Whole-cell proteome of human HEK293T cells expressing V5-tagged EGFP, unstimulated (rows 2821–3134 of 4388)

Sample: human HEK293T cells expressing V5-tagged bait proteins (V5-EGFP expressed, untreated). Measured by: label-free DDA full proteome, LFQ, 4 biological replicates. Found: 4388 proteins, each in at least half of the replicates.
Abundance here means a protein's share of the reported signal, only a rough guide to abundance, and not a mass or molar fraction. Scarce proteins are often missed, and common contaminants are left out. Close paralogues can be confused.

MTERF3 (Transcription termination factor 3, mitochondrial) [Q96E29]: 23 ppm; NXN (Nucleoredoxin) [Q6DKJ4]: 23 ppm; HOXB9 (Homeobox protein Hox-B9) [P17482]: 23 ppm; MPRIP (Myosin phosphatase Rho-interacting protein) [Q6WCQ1]: 23 ppm; ARFGAP1 (ADP-ribosylation factor GTPase-activating protein 1) [Q8N6T3]: 23 ppm; PINX1 (PIN2/TERF1-interacting telomerase inhibitor 1) [Q96BK5]: 23 ppm; ARMCX3 (Armadillo repeat-containing X-linked protein 3) [Q9UH62]: 23 ppm; NAGK (N-acetyl-D-glucosamine kinase) [Q9UJ70]: 23 ppm; UPF2 (Regulator of nonsense transcripts 2) [Q9HAU5]: 23 ppm; HAUS5 (HAUS augmin-like complex subunit 5) [O94927]: 23 ppm; CDC45 (Cell division control protein 45 homolog) [O75419]: 23 ppm; TAOK1 (Serine/threonine-protein kinase TAO1) [Q7L7X3]: 23 ppm; HSPA13 (Heat shock 70 kDa protein 13) [P48723]: 23 ppm; PLD3 (5'-3' exonuclease PLD3) [Q8IV08]: 23 ppm; WASHC4 (WASH complex subunit 4) [Q2M389]: 23 ppm; FNBP4 (Formin-binding protein 4) [Q8N3X1]: 23 ppm; FXN (Frataxin, mitochondrial) [Q16595]: 23 ppm; IQGAP2 (Ras GTPase-activating-like protein IQGAP2) [Q13576]: 23 ppm; RHOT2 (Mitochondrial Rho GTPase 2) [Q8IXI1]: 23 ppm; APOO (MICOS complex subunit MIC26) [Q9BUR5]: 23 ppm; AP3S1 (AP-3 complex subunit sigma-1) [Q92572]: 23 ppm; CHCHD4 (Mitochondrial intermembrane space import and assembly protein 40) [Q8N4Q1]: 23 ppm; LIMD1 (LIM domain-containing protein 1) [Q9UGP4]: 23 ppm; LANCL1 (Glutathione S-transferase LANCL1) [O43813]: 23 ppm.
CUX1 (Homeobox protein cut-like 1) [P39880]: 23 ppm; FLYWCH2 (FLYWCH family member 2) [Q96CP2]: 23 ppm; EMC4 (ER membrane protein complex subunit 4) [Q5J8M3]: 23 ppm; LIN28B (Protein lin-28 homolog B) [Q6ZN17]: 23 ppm; ZNF512B (Zinc finger protein 512B) [Q96KM6]: 23 ppm; COQ9 (Ubiquinone biosynthesis protein COQ9, mitochondrial) [O75208]: 23 ppm; ATP6V0A2 (V-type proton ATPase 116 kDa subunit a 2) [Q9Y487]: 23 ppm; PLS1 (Plastin-1) [Q14651]: 23 ppm; STAM (Signal transducing adapter molecule 1) [Q92783]: 23 ppm; MED4 (Mediator of RNA polymerase II transcription subunit 4) [Q9NPJ6]: 23 ppm; RRAGA/RRAGB (Ras-related GTP-binding protein A) [Q7L523]: 23 ppm; DNAJC3 (DnaJ homolog subfamily C member 3) [Q13217]: 23 ppm; RPS27L (Ribosomal protein eS27-like) [Q71UM5]: 23 ppm; UBE4A (Ubiquitin conjugation factor E4 A) [Q14139]: 22 ppm; PIP5K1A (Phosphatidylinositol 4-phosphate 5-kinase type-1 alpha) [Q99755]: 22 ppm; CHMP4A (Charged multivesicular body protein 4a) [Q9BY43]: 22 ppm; ACYP1 (Acylphosphatase-1) [P07311]: 22 ppm; AARSD1 (Alanyl-tRNA editing protein Aarsd1) [Q9BTE6]: 22 ppm; SGPL1 (Sphingosine-1-phosphate lyase 1) [O95470]: 22 ppm; EIF2B5 (Translation initiation factor eIF2B subunit epsilon) [Q13144]: 22 ppm; C11orf98 (Uncharacterized protein C11orf98) [E9PRG8]: 22 ppm; LUZP1 (Leucine zipper protein 1) [Q86V48]: 22 ppm; SLC38A2 (Sodium-coupled neutral amino acid symporter 2) [Q96QD8]: 22 ppm; DERL1 (Derlin-1) [Q9BUN8]: 22 ppm.
TIGAR (Fructose-2,6-bisphosphatase TIGAR) [Q9NQ88]: 22 ppm; TMEM126A (Transmembrane protein 126A) [Q9H061]: 22 ppm; TOE1 (Target of EGR1 protein 1) [Q96GM8]: 22 ppm; METTL3 (N(6)-adenosine-methyltransferase catalytic subunit METTL3) [Q86U44]: 22 ppm; ARPC5L (Actin-related protein 2/3 complex subunit 5-like protein) [Q9BPX5]: 22 ppm; VMP1 (Vacuole membrane protein 1) [Q96GC9]: 22 ppm; FLAD1 (FAD synthase) [Q8NFF5]: 22 ppm; VPS36 (Vacuolar protein-sorting-associated protein 36) [Q86VN1]: 22 ppm; MCM3AP (Germinal-center associated nuclear protein) [O60318]: 22 ppm; IGBP1 (Immunoglobulin-binding protein 1) [P78318]: 22 ppm; ENO2 (Gamma-enolase) [P09104]: 22 ppm; EPN1 (Epsin-1) [Q9Y6I3]: 22 ppm; SUN1 (SUN domain-containing protein 1) [O94901]: 22 ppm; ASCC1 (Activating signal cointegrator 1 complex subunit 1) [Q8N9N2]: 22 ppm; GPN1 (GPN-loop GTPase 1) [Q9HCN4]: 22 ppm; ADD3 (Gamma-adducin) [Q9UEY8]: 22 ppm; MT-CO1 (Cytochrome c oxidase subunit 1) [P00395]: 22 ppm; SLC27A4 (Long-chain fatty acid transport protein 4) [Q6P1M0]: 22 ppm; HYPK (Huntingtin-interacting protein K) [Q9NX55]: 22 ppm; BCL7A (B-cell CLL/lymphoma 7 protein family member A) [Q4VC05]: 22 ppm; SDHD (Succinate dehydrogenase [ubiquinone] cytochrome b small subunit, mitochondrial) [O14521]: 22 ppm; FBXO22 (F-box only protein 22) [Q8NEZ5]: 22 ppm; SMAP (Small acidic protein) [O00193]: 22 ppm; ORC5 (Origin recognition complex subunit 5) [O43913]: 22 ppm.
MLF2 (Myeloid leukemia factor 2) [Q15773]: 22 ppm; VKORC1L1 (Vitamin K epoxide reductase complex subunit 1-like protein 1) [Q8N0U8]: 22 ppm; SCYL2 (SCY1-like protein 2) [Q6P3W7]: 22 ppm; ASS1 (Argininosuccinate synthase) [P00966]: 22 ppm; UBE2A (Ubiquitin-conjugating enzyme E2 A) [P49459]: 22 ppm; GOLGA3 (Golgin subfamily A member 3) [Q08378]: 22 ppm; VPS18 (Vacuolar protein sorting-associated protein 18 homolog) [Q9P253]: 22 ppm; ELMOD2 (ELMO domain-containing protein 2) [Q8IZ81]: 21 ppm; CPSF4 (Cleavage and polyadenylation specificity factor subunit 4) [O95639]: 21 ppm; ICMT (Protein-S-isoprenylcysteine O-methyltransferase) [O60725]: 21 ppm; RNMT (mRNA cap guanine-N(7) methyltransferase) [O43148]: 21 ppm; SPTLC2 (Serine palmitoyltransferase 2) [O15270]: 21 ppm; PIR (Pirin) [O00625]: 21 ppm; DEGS1 (Sphingolipid delta(4)-desaturase DES1) [O15121]: 21 ppm; SARM1 (NAD(+) hydrolase SARM1) [Q6SZW1]: 21 ppm; GBE1 (1,4-alpha-glucan-branching enzyme) [Q04446]: 21 ppm; GGA1 (ADP-ribosylation factor-binding protein GGA1) [Q9UJY5]: 21 ppm; PPIL2 (RING-type E3 ubiquitin-protein ligase PPIL2) [Q13356]: 21 ppm; NQO2 (Ribosyldihydronicotinamide dehydrogenase [quinone]) [P16083]: 21 ppm; ATRX (Transcriptional regulator ATRX) [P46100]: 21 ppm; MRPL55 (Large ribosomal subunit protein mL55) [Q7Z7F7]: 21 ppm; PAWR (PRKC apoptosis WT1 regulator protein) [Q96IZ0]: 21 ppm; TRMT61A (tRNA (adenine(58)-N(1))-methyltransferase catalytic subunit TRMT61A) [Q96FX7]: 21 ppm; SESN2 (Sestrin-2) [P58004]: 21 ppm.
GPATCH8 (G patch domain-containing protein 8) [Q9UKJ3]: 21 ppm; CDC16 (Cell division cycle protein 16 homolog) [Q13042]: 21 ppm; BPNT2 (Golgi-resident adenosine 3',5'-bisphosphate 3'-phosphatase) [Q9NX62]: 21 ppm; TXNRD2 (Thioredoxin reductase 2, mitochondrial) [Q9NNW7]: 21 ppm; YIPF5 (Protein YIPF5) [Q969M3]: 21 ppm; LZIC (Protein LZIC) [Q8WZA0]: 21 ppm; PREPL (Prolyl endopeptidase-like) [Q4J6C6]: 21 ppm; HAUS6 (HAUS augmin-like complex subunit 6) [Q7Z4H7]: 21 ppm; RUFY1 (RUN and FYVE domain-containing protein 1) [Q96T51]: 21 ppm; BRD1 (Bromodomain-containing protein 1) [O95696]: 21 ppm; OSBPL1A (Oxysterol-binding protein-related protein 1) [Q9BXW6]: 21 ppm; SCYL1 (N-terminal kinase-like protein) [Q96KG9]: 21 ppm; ARFGAP2 (ADP-ribosylation factor GTPase-activating protein 2) [Q8N6H7]: 21 ppm; AAR2 (Protein AAR2 homolog) [Q9Y312]: 21 ppm; MRPS18A (Large ribosomal subunit protein mL66) [Q9NVS2]: 21 ppm; LNPK (Endoplasmic reticulum junction formation protein lunapark) [Q9C0E8]: 21 ppm; ALDH1A2 (Retinal dehydrogenase 2) [O94788]: 21 ppm; PKN1 (Serine/threonine-protein kinase N1) [Q16512]: 21 ppm; NUDT1 (Oxidized purine nucleoside triphosphate hydrolase) [P36639]: 21 ppm; RAB11FIP1 (Rab11 family-interacting protein 1) [Q6WKZ4]: 21 ppm; RRP36 (Ribosomal RNA processing protein 36 homolog) [Q96EU6]: 21 ppm; VPS33A (Vacuolar protein sorting-associated protein 33A) [Q96AX1]: 21 ppm; CADM1 (Cell adhesion molecule 1) [Q9BY67]: 21 ppm; ZNF148 (Zinc finger protein 148) [Q9UQR1]: 21 ppm.
NDUFV3 (NADH dehydrogenase [ubiquinone] flavoprotein 3, mitochondrial) [P56181]: 21 ppm; SHTN1 (Shootin-1) [A0MZ66]: 21 ppm; DAG1 (Dystroglycan 1) [Q14118]: 21 ppm; RAB1A (Ras-related protein Rab-1A) [P62820]: 21 ppm; RNF214 (RING finger protein 214) [Q8ND24]: 21 ppm; KIF3A (Kinesin-like protein KIF3A) [Q9Y496]: 21 ppm; VAC14 (Protein VAC14 homolog) [Q08AM6]: 20 ppm; TAF9B (Transcription initiation factor TFIID subunit 9B) [Q9HBM6]: 20 ppm; MPP1 (55 kDa erythrocyte membrane protein) [Q00013]: 20 ppm; INTS5 (Integrator complex subunit 5) [Q6P9B9]: 20 ppm; HMGCL (Hydroxymethylglutaryl-CoA lyase, mitochondrial) [P35914]: 20 ppm; SLC25A12 (Electrogenic aspartate/glutamate antiporter SLC25A12, mitochondrial) [O75746]: 20 ppm; CKS2 (Cyclin-dependent kinases regulatory subunit 2) [P33552]: 20 ppm; DPF2 (Zinc finger protein ubi-d4) [Q92785]: 20 ppm; ASCC2 (Activating signal cointegrator 1 complex subunit 2) [Q9H1I8]: 20 ppm; NFYC (Nuclear transcription factor Y subunit gamma) [Q13952]: 20 ppm; GINS1 (DNA replication complex GINS protein PSF1) [Q14691]: 20 ppm; VAMP8 (Vesicle-associated membrane protein 8) [Q9BV40]: 20 ppm; JMJD6 (Bifunctional arginine demethylase and lysyl-hydroxylase JMJD6) [Q6NYC1]: 20 ppm; PITHD1 (PITH domain-containing protein 1) [Q9GZP4]: 20 ppm; WASH3P/WASH2P/WASHC1 (Putative WAS protein family homolog 3) [C4AMC7]: 20 ppm; METTL13 (eEF1A lysine and N-terminal methyltransferase) [Q8N6R0]: 20 ppm; C19orf53 (Leydig cell tumor 10 kDa protein homolog) [Q9UNZ5]: 20 ppm; SPECC1L (Cytospin-A) [Q69YQ0]: 20 ppm.
TXNL4A (Thioredoxin-like protein 4A) [P83876]: 20 ppm; FNTA (Protein farnesyltransferase/geranylgeranyltransferase type-1 subunit alpha) [P49354]: 20 ppm; INTS12 (Integrator complex subunit 12) [Q96CB8]: 20 ppm; BABAM1 (BRISC and BRCA1-A complex member 1) [Q9NWV8]: 20 ppm; CNOT11 (CCR4-NOT transcription complex subunit 11) [Q9UKZ1]: 20 ppm; ZNF346 (Zinc finger protein 346) [Q9UL40]: 20 ppm; EXOC5 (Exocyst complex component 5) [O00471]: 20 ppm; PLBD2 (Putative phospholipase B-like 2) [Q8NHP8]: 20 ppm; GYG1 (Glycogenin-1) [P46976]: 20 ppm; EXOC3 (Exocyst complex component 3) [O60645]: 20 ppm; UQCC2 (Ubiquinol-cytochrome c reductase complex assembly factor 2) [Q9BRT2]: 20 ppm; SRPK2 (SRSF protein kinase 2) [P78362]: 20 ppm; XPNPEP3 (Xaa-Pro aminopeptidase 3) [Q9NQH7]: 20 ppm; CLN5 (Bis(monoacylglycero)phosphate synthase CLN5) [O75503]: 20 ppm; PIK3C2A (Phosphatidylinositol 4-phosphate 3-kinase C2 domain-containing subunit alpha) [O00443]: 20 ppm; ERCC3 (General transcription and DNA repair factor IIH helicase/translocase subunit XPB) [P19447]: 20 ppm; EMC8 (ER membrane protein complex subunit 8) [O43402]: 20 ppm; NCBP2 (Nuclear cap-binding protein subunit 2) [P52298]: 20 ppm; FKBP15 (FK506-binding protein 15) [Q5T1M5]: 20 ppm; MBLAC2 (Acyl-coenzyme A thioesterase MBLAC2) [Q68D91]: 20 ppm; POLR2I (DNA-directed RNA polymerase II subunit RPB9) [P36954]: 20 ppm; FBXW11 (F-box/WD repeat-containing protein 11) [Q9UKB1]: 20 ppm; WDFY1 (WD repeat and FYVE domain-containing protein 1) [Q8IWB7]: 20 ppm; VWA8 (von Willebrand factor A domain-containing protein 8) [A3KMH1]: 20 ppm.
NME3 (Nucleoside diphosphate kinase 3) [Q13232]: 20 ppm; FKBP2 (Peptidyl-prolyl cis-trans isomerase FKBP2) [P26885]: 20 ppm; PRKCI (Protein kinase C iota type) [P41743]: 20 ppm; FRG1 (Protein FRG1) [Q14331]: 20 ppm; MARK3 (MAP/microtubule affinity-regulating kinase 3) [P27448]: 19 ppm; RBMXL1 (RNA binding motif protein, X-linked-like-1) [Q96E39]: 19 ppm; MTPAP (Poly(A) RNA polymerase, mitochondrial) [Q9NVV4]: 19 ppm; PIH1D1 (PIH1 domain-containing protein 1) [Q9NWS0]: 19 ppm; TSSC4 (U5 small nuclear ribonucleoprotein TSSC4) [Q9Y5U2]: 19 ppm; TACC3 (Transforming acidic coiled-coil-containing protein 3) [Q9Y6A5]: 19 ppm; CYFIP2 (Cytoplasmic FMR1-interacting protein 2) [Q96F07]: 19 ppm; RAB35 (Ras-related protein Rab-35) [Q15286]: 19 ppm; GFUS (GDP-L-fucose synthase) [Q13630]: 19 ppm; SRP19 (Signal recognition particle 19 kDa protein) [P09132]: 19 ppm; FOCAD (Focadhesin) [Q5VW36]: 19 ppm; DPH5 (Diphthine methyl ester synthase) [Q9H2P9]: 19 ppm; PPP1R14B (Protein phosphatase 1 regulatory subunit 14B) [Q96C90]: 19 ppm; BUD23 (18S rRNA (guanine-N(7))-methyltransferase) [O43709]: 19 ppm; TRAPPC4 (Trafficking protein particle complex subunit 4) [Q9Y296]: 19 ppm; FDX1 (Adrenodoxin, mitochondrial) [P10109]: 19 ppm; QDPR (Dihydropteridine reductase) [P09417]: 19 ppm; MKRN2 (E3 ubiquitin-protein ligase makorin-2) [Q9H000]: 19 ppm; ERG28 (Ergosterol biosynthetic protein 28 homolog) [Q9UKR5]: 19 ppm; INTS6 (Integrator complex subunit 6) [Q9UL03]: 19 ppm.
RBMX2 (RNA-binding motif protein, X-linked 2) [Q9Y388]: 19 ppm; H2BC12/H2BC12L (Histone H2B type 1-K) [O60814]: 19 ppm; PPP2R5E (Serine/threonine-protein phosphatase 2A 56 kDa regulatory subunit epsilon isoform) [Q16537]: 19 ppm; COX17 (Cytochrome c oxidase copper chaperone) [Q14061]: 19 ppm; YTHDF1 (YTH domain-containing family protein 1) [Q9BYJ9]: 19 ppm; PATL1 (Protein PAT1 homolog 1) [Q86TB9]: 19 ppm; PRRC2B (Protein PRRC2B) [Q5JSZ5]: 19 ppm; GID8 (Glucose-induced degradation protein 8 homolog) [Q9NWU2]: 19 ppm; DNPEP (Aspartyl aminopeptidase) [Q9ULA0]: 19 ppm; GSK3B (Glycogen synthase kinase-3 beta) [P49841]: 19 ppm; LAGE3 (EKC/KEOPS complex subunit LAGE3) [Q14657]: 19 ppm; AAMDC (Mth938 domain-containing protein) [Q9H7C9]: 19 ppm; ZZEF1 (Zinc finger ZZ-type and EF-hand domain-containing protein 1) [O43149]: 19 ppm; TRAM1 (Translocating chain-associated membrane protein 1) [Q15629]: 19 ppm; XRN1 (5'-3' exoribonuclease 1) [Q8IZH2]: 19 ppm; MARCHF5 (E3 ubiquitin-protein ligase MARCHF5) [Q9NX47]: 19 ppm; TRNT1 (CCA tRNA nucleotidyltransferase 1, mitochondrial) [Q96Q11]: 19 ppm; PI4KB (Phosphatidylinositol 4-kinase beta) [Q9UBF8]: 19 ppm; INTS11 (Integrator complex subunit 11) [Q5TA45]: 19 ppm; POLR3E (DNA-directed RNA polymerase III subunit RPC5) [Q9NVU0]: 19 ppm; ZNF503 (Zinc finger protein 503) [Q96F45]: 19 ppm; RAB5B (Ras-related protein Rab-5B) [P61020]: 19 ppm; GPR180 (Integral membrane protein GPR180) [Q86V85]: 19 ppm; NELFCD (Negative elongation factor C/D) [Q8IXH7]: 19 ppm.
PTDSS2 (Phosphatidylserine synthase 2) [Q9BVG9]: 19 ppm; ZNF629 (Zinc finger protein 629) [Q9UEG4]: 19 ppm; SEC24A (Protein transport protein Sec24A) [O95486]: 19 ppm; BPHL (Serine hydrolase BPHL) [Q86WA6]: 19 ppm; CBX2 (Chromobox protein homolog 2) [Q14781]: 19 ppm; ALG1 (Chitobiosyldiphosphodolichol beta-mannosyltransferase) [Q9BT22]: 19 ppm; RIDA (2-iminobutanoate/2-iminopropanoate deaminase) [P52758]: 19 ppm; FAIM (Fas apoptotic inhibitory molecule 1) [Q9NVQ4]: 19 ppm; REPS1 (RalBP1-associated Eps domain-containing protein 1) [Q96D71]: 19 ppm; LEMD2 (LEM domain-containing protein 2) [Q8NC56]: 19 ppm; NAA35 (N-alpha-acetyltransferase 35, NatC auxiliary subunit) [Q5VZE5]: 19 ppm; POLR3C (DNA-directed RNA polymerase III subunit RPC3) [Q9BUI4]: 19 ppm; FAM114A2 (Protein FAM114A2) [Q9NRY5]: 19 ppm; SNCA (Alpha-synuclein) [P37840]: 18 ppm; GPT2 (Alanine aminotransferase 2) [Q8TD30]: 18 ppm; BASP1 (Brain acid soluble protein 1) [P80723]: 18 ppm; SYF2 (Pre-mRNA-splicing factor SYF2) [O95926]: 18 ppm; PHF5A (PHD finger-like domain-containing protein 5A) [Q7RTV0]: 18 ppm; VPS53 (Vacuolar protein sorting-associated protein 53 homolog) [Q5VIR6]: 18 ppm; ZNF384 (Zinc finger protein 384) [Q8TF68]: 18 ppm; RPP38 (Ribonuclease P protein subunit p38) [P78345]: 18 ppm; CWC27 (Spliceosome-associated protein CWC27 homolog) [Q6UX04]: 18 ppm; COG3 (Conserved oligomeric Golgi complex subunit 3) [Q96JB2]: 18 ppm; TIMM29 (Mitochondrial import inner membrane translocase subunit Tim29) [Q9BSF4]: 18 ppm.
CTSC (Dipeptidyl peptidase 1) [P53634]: 18 ppm; CD47 (Leukocyte surface antigen CD47) [Q08722]: 18 ppm; PARVA (Alpha-parvin) [Q9NVD7]: 18 ppm; HMG20A (High mobility group protein 20A) [Q9NP66]: 18 ppm; RINT1 (RAD50-interacting protein 1) [Q6NUQ1]: 18 ppm; RPS6KA1 (Ribosomal protein S6 kinase alpha-1) [Q15418]: 18 ppm; KRT18 (Keratin, type I cytoskeletal 18) [P05783]: 18 ppm; CENPC (Centromere protein C) [Q03188]: 18 ppm; ORMDL1 (ORM1-like protein 1) [Q9P0S3]: 18 ppm; ACP2 (Lysosomal acid phosphatase) [P11117]: 18 ppm; TOR1A (Torsin-1A) [O14656]: 18 ppm; SLC4A2 (Anion exchange protein 2) [P04920]: 18 ppm; EGLN1 (Egl nine homolog 1) [Q9GZT9]: 18 ppm; RPIA (Ribose-5-phosphate isomerase) [P49247]: 18 ppm; QRSL1 (Glutamyl-tRNA(Gln) amidotransferase subunit A, mitochondrial) [Q9H0R6]: 18 ppm; PATZ1 (POZ-, AT hook-, and zinc finger-containing protein 1) [Q9HBE1]: 18 ppm; RBM33 (RNA-binding protein 33) [Q96EV2]: 18 ppm; PRRC1 (Protein PRRC1) [Q96M27]: 18 ppm; SPIN1 (Spindlin-1) [Q9Y657]: 18 ppm; MPG (DNA-3-methyladenine glycosylase) [P29372]: 18 ppm; NF1 (Neurofibromin) [P21359]: 18 ppm; ZNF318 (Zinc finger protein 318) [Q5VUA4]: 18 ppm; RABEP1 (Rab GTPase-binding effector protein 1) [Q15276]: 18 ppm; CDKN2AIP (CDKN2A-interacting protein) [Q9NXV6]: 18 ppm.
SLC39A14 (Metal cation symporter ZIP14) [Q15043]: 18 ppm; CASK (Peripheral plasma membrane protein CASK) [O14936]: 18 ppm; FASTKD5 (FAST kinase domain-containing protein 5, mitochondrial) [Q7L8L6]: 18 ppm; MT-ND4 (NADH-ubiquinone oxidoreductase chain 4) [P03905]: 18 ppm; SEC24D (Protein transport protein Sec24D) [O94855]: 18 ppm; HLA-A (HLA class I histocompatibility antigen, A alpha chain) [P04439]: 18 ppm; GUK1 (Guanylate kinase) [Q16774]: 18 ppm; BUD31 (Protein BUD31 homolog) [P41223]: 18 ppm; POLR2J/POLR2J3/POLR2J2 (DNA-directed RNA polymerase II subunit RPB11-a) [P52435]: 18 ppm; SLC35E1 (Solute carrier family 35 member E1) [Q96K37]: 18 ppm; NDUFA11 (NADH dehydrogenase [ubiquinone] 1 alpha subcomplex subunit 11) [Q86Y39]: 18 ppm; AMPD2 (AMP deaminase 2) [Q01433]: 18 ppm; ARG2 (Arginase-2, mitochondrial) [P78540]: 18 ppm; STRN4 (Striatin-4) [Q9NRL3]: 18 ppm; JAGN1 (Protein jagunal homolog 1) [Q8N5M9]: 18 ppm; PHF2 (Lysine-specific demethylase PHF2) [O75151]: 18 ppm; LANCL2 (LanC-like protein 2) [Q9NS86]: 18 ppm; KDELR1 (ER lumen protein-retaining receptor 1) [P24390]: 18 ppm; SCARB1 (Scavenger receptor class B member 1) [Q8WTV0]: 18 ppm; FOXK2 (Forkhead box protein K2) [Q01167]: 18 ppm; BMI1 (Polycomb complex protein BMI-1) [P35226]: 18 ppm; GAK (Cyclin-G-associated kinase) [O14976]: 18 ppm; CHID1 (Chitinase domain-containing protein 1) [Q9BWS9]: 18 ppm; NKAP (NF-kappa-B-activating protein) [Q8N5F7]: 18 ppm.
RANBP9 (Ran-binding protein 9) [Q96S59]: 18 ppm; LYN (Tyrosine-protein kinase Lyn) [P07948]: 18 ppm; POLG (DNA polymerase subunit gamma-1) [P54098]: 18 ppm; ACSL4 (Long-chain-fatty-acid--CoA ligase 4) [O60488]: 18 ppm; SWAP70 (Switch-associated protein 70) [Q9UH65]: 18 ppm; KHDRBS3 (KH domain-containing, RNA-binding, signal transduction-associated protein 3) [O75525]: 18 ppm; UBFD1 (Ubiquitin domain-containing protein UBFD1) [O14562]: 18 ppm; YRDC (Threonylcarbamoyl-AMP synthase) [Q86U90]: 18 ppm; CNOT10 (CCR4-NOT transcription complex subunit 10) [Q9H9A5]: 18 ppm; MRPL2 (Large ribosomal subunit protein uL2m) [Q5T653]: 18 ppm; CD63 (CD63 antigen) [P08962]: 18 ppm; NKTR (NK-tumor recognition protein) [P30414]: 18 ppm; HOXD13 (Homeobox protein Hox-D13) [P35453]: 18 ppm; FSAF1 (40S small subunit processome assembly factor 1) [Q8NDD1]: 18 ppm; ACSF3 (Malonate--CoA ligase ACSF3, mitochondrial) [Q4G176]: 17 ppm; TM9SF4 (Transmembrane 9 superfamily member 4) [Q92544]: 17 ppm; SAP30BP (SAP30-binding protein) [Q9UHR5]: 17 ppm; TMBIM6 (Bax inhibitor 1) [P55061]: 17 ppm; CHUK (Inhibitor of nuclear factor kappa-B kinase subunit alpha) [O15111]: 17 ppm; MEN1 (Menin) [O00255]: 17 ppm; ROMO1 (Reactive oxygen species modulator 1) [P60602]: 17 ppm; SNAPIN (SNARE-associated protein Snapin) [O95295]: 17 ppm; UBE2E2/UBE2E1/UBE2E3 (Ubiquitin-conjugating enzyme E2 E2) [Q96LR5]: 17 ppm; HLA-B (HLA class I histocompatibility antigen, B alpha chain) [P01889]: 17 ppm.
HOOK1 (Protein Hook homolog 1) [Q9UJC3]: 17 ppm; TAF6L (TAF6-like RNA polymerase II p300/CBP-associated factor-associated factor 65 kDa subunit 6L) [Q9Y6J9]: 17 ppm.